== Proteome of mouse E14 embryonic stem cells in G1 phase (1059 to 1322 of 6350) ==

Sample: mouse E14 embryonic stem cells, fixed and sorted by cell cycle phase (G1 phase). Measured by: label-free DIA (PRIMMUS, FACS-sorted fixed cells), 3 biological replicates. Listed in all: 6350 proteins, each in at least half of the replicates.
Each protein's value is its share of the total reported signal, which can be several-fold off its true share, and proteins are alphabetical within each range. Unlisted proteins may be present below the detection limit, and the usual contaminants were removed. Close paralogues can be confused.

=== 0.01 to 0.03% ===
- Aco1
- Acot7
- Actbl2
- Adprh
- Adsl
- Aifm1
- Akr1e2
- Aldh9a1
- Anxa11
- Ap2a2
- Apobec3
- Arglu1
- Arl1
- Arl8b
- Arpp19
- Atp5mk
- Baz1b
- Bcam
- Bcas2
- Calu
- Cars1
- Cat
- Cdc73
- Cdk4
- Cebpz
- Cggbp1
- Chaf1b
- Chchd3
- Chmp4b
- Cirbp
- Ckap5
- Clpp
- Cndp2
- Cnot1
- Coa3
- Col1a1
- Cops4
- Cops6
- Cotl1
- Cox6b1
- Cox7a2
- Csrp2
- Cstf3
- Ctbp2
- Ctnnb1
- Ctnnbl1
- Ctnnd1
- Cwc15
- Cyb5a
- Cyfip2
- Ddx20
- Ddx47
- Ddx54
- Dhx30
- Diaph1
- Dis3
- Dnajc2
- Dnm1l
- Dnm3
- Dpp3
- Drg2
- Dync1li1
- Eef1a2
- Eef1e1
- Eif2b5
- Eif3m
- Elp1
- Emd
- Emg1
- Emsy
- Epb41l2
- Erf
- Fdps
- Fkbp5
- Gatad2a
- Gcn1
- Gimap4
- Gldc
- Grhpr
- Hadha
- Hirip3
- Hmgn1
- Hsd17b10
- Hsd17b4
- Ide
- Idh1
- Ifitm2
- Ik
- Ints1
- Itga6
- Jpt2
- Kat7
- Kdm1a
- Krr1
- Lsg1
- Lsm7
- Luc7l2
- Luc7l3
- M6pr
- Map3k3
- Mat2b
- Max
- Mbd3
- Mdc1
- Metap1
- Mki67
- Mlec
- Morc3
- Mrps10
- Mrps16
- Mrps27
- Mta3
- Mtpn
- Mycbp
- Myg1
- Myh10
- Naa10
- Naa25
- Naxe
- Ncln
- Ndufa13
- Ndufa6
- Ndufa8
- Ndufb11
- Ndufb5
- Ndufc2
- Ndufs2
- Nedd8
- Nfatc2ip
- Nipsnap3b
- Nob1
- Noc2l
- Noc3l
- Nol6
- Nop53
- Nosip
- Nudcd1
- Numa1
- Nup107
- Nup160
- Nup50
- Ogdh
- Pak2
- Palm3
- Pbdc1
- Pcnp
- Pds5a
- Pfkp
- Pgp
- Pgrmc1
- Pml
- Pmpcb
- Pnn
- Polr1b
- Ppil1
- Ppp4c
- Prdx3
- Prpf3
- Prpf38a
- Prpf40a
- Psmd9
- Psmg2
- Pspc1
- Ptcd3
- Pycr2
- Rangrf
- Raver1
- Rfc2
- Rfc3
- Rpf2
- Rpl37
- Rpl37a
- Rrbp1
- Rrm1
- Runx3
- Senp3
- Sgta
- Sin3a
- Slc12a7
- Slc25a20
- Smc1a
- Snrnp40
- Snw1
- Snx2
- Srpk1
- Ssbp1
- Sugt1
- Surf6
- Tbc1d20
- Tbcb
- Tfam
- Thop1
- Thrap3
- Timm50
- Tomm34
- Tpx2
- Tsr1
- Tubb3
- Twf2
- Ube2i
- Ube2m
- Ubl4a
- Ubr5
- Uchl1
- Ufc1
- Upp1
- Usp10
- Utp3
- Utp6
- Vbp1
- Vdac3
- Vps25
- Vps29
- Vrk1
- Wars1
- Wbp11
- Wdr1
- Wdr74
- Wdtc1
- Xrcc5
- Xrcc6
- Xrn2
- Ythdf3
- Zc3h15
- Zcchc8

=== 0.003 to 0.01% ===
- Acad9
- Anxa6
- Bax
- Bcap31
- Ccar1
- Cops2
- Dnajb11
- Dr1
- Fam98b
- Fkbp2
- Galk1
- Gps1
- Grb2
- Hmbs
- Jade1
- Lactb2
- Mapk14
- Mrpl14
- Mtf2
- Ndufv2
- Nedd9
- Nxf1
- Pacsin2
- Pdcd6ip
- Phax
- Prdx5
- Prpf4
- Rad21
- Riox2
- Rnf2
- Samm50
- Sdhb
- Slx9
- Son
- Supt5h
- Tcea3
- Thoc2
- Tomm70
- Utp18